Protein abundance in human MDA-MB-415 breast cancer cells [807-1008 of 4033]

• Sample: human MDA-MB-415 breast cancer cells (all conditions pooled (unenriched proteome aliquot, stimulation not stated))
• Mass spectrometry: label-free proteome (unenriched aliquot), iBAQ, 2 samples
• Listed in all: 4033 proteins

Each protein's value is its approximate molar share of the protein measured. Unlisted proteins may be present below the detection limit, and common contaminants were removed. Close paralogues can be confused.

gene	amount (%)
MAP2K2	0.022
PADI2	0.022
CDC37	0.022
CUL2	0.022
GUK1	0.022
RCC2	0.021
H3-7/H3-5/H3C15/…	0.021
HDDC2	0.021
PFKL	0.021
RHEB	0.021
GCN1	0.021
HSPH1	0.021
EIF1/EIF1B	0.021
PAK2	0.021
CTNND1	0.021
GABARAPL2	0.021
GPS1	0.021
UBQLN1	0.021
KHSRP	0.021
MAGED2	0.021
HEXA	0.021
SMS	0.021
MRPL47	0.021
EIF4G1	0.021
API5	0.021
SEC13	0.021
EIF5	0.021
PSMC6	0.021
HEBP2	0.021
COPS5	0.021
LARS1	0.021
WDR77	0.021
EIF3I	0.021
SUCLG1	0.02
PON2	0.02
STOML2	0.02
SEC11A	0.02
GRPEL1	0.02
KPNA2	0.02
AKR1B1	0.02
COPG1	0.02
TWF1	0.02
PACSIN2	0.02
FEN1	0.02
ARF5	0.02
ALYREF	0.02
CARS1	0.02
RPS15	0.02
ELOB	0.02
SEC23B	0.02
DNAJC8	0.02
ANXA2/ANXA2P2	0.02
SUMF2	0.02
RAB14	0.02
TOMM40	0.02
HMGB3	0.02
XPNPEP1	0.02
NSDHL	0.02
EIF3C/EIF3CL	0.02
RRM1	0.02
AP1S1	0.02
AK1	0.02
ABHD12	0.02
B4GALT1	0.019
TOMM70	0.019
ILF3	0.019
URM1	0.019
ISYNA1	0.019
CAPRIN1	0.019
ATP6V1E1	0.019
OGDH	0.019
HNRNPH3	0.019
MTCH1	0.019
SEC23A	0.019
BSG	0.019
FADD	0.019
RBBP9	0.019
STAT3	0.019
PEPD	0.019
SSRP1	0.019
SULT1A1	0.019
SLC25A6	0.019
TLN1	0.019
SUMO1	0.019
PC	0.019
HLA-A	0.019
ASNS	0.019
MYO6	0.019
PRKDC	0.019
EFTUD2	0.018
TPP1	0.018
PSMD3	0.018
NDUFB10	0.018
ALDH9A1	0.018
DNM2	0.018
YWHAG	0.018
YBX3	0.018
GET3	0.018
PSAT1	0.018
PRMT5	0.018
ATXN10	0.018
FAM50A	0.018
DUSP3	0.018
SPCS2	0.018
MPC2	0.018
PDHA1	0.018
TSN	0.018
PTGR2	0.018
STAT1	0.018
SLC25A24	0.018
DBNL	0.018
CTSA	0.018
AP2S1	0.018
SF3B5	0.018
CSNK2A2	0.018
RAD23B	0.018
PPP5C	0.018
MCM7	0.018
IMMT	0.018
COPS4	0.018
NUCB2	0.018
LUC7L2	0.018
NDUFA4	0.018
SPC24	0.018
MPDU1	0.018
PPM1G	0.018
FSCN1	0.018
CMBL	0.017
HDGF	0.017
RBM39	0.017
PSMB9	0.017
EIF4E	0.017
NHLRC2	0.017
EIF2A	0.017
AP2B1	0.017
NEDD8	0.017
PRPS1/PRPS1L1	0.017
DTYMK	0.017
UQCR10	0.017
CCDC47	0.017
PPP2R5D	0.017
CD2AP	0.017
BPIFB1	0.017
GNAI3	0.017
ARF6	0.017
USP5	0.017
AP1G1	0.017
CLNS1A	0.017
TKFC	0.017
ABHD11	0.017
BTF3L4	0.017
MAL2	0.017
ABCE1	0.017
EIF4A3	0.017
LCP1	0.017
DEK	0.017
MRPL50	0.017
CD47	0.017
PPP1R7	0.016
RABAC1	0.016
TAPBP	0.016
ACOT9	0.016
ABAT	0.016
PCYOX1	0.016
MRPL41	0.016
DCPS	0.016
RPL37A	0.016
ACSL3	0.016
CIRBP	0.016
RTN4	0.016
RBM4/RBM4B	0.016
DIABLO	0.016
NOL3	0.016
SLC1A5	0.016
EFHD2	0.016
IARS2	0.016
G3BP2	0.016
TUBB2A/TUBB2B	0.016
CBR3	0.016
AIMP1	0.016
NASP	0.016
EIF3K	0.016
UGP2	0.016
GCLM	0.016
PSMD6	0.016
NAPRT	0.016
HDLBP	0.016
SKP1	0.016
SF1	0.016
TUBA4A	0.016
PSMB10	0.016
GSS	0.016
SEC23IP	0.016
DERL1	0.016
SLC25A10	0.016
BAG6	0.016
SLC25A13	0.016
CAB39	0.016
GLB1	0.015
CD63	0.015
CRKL	0.015
AP1M2	0.015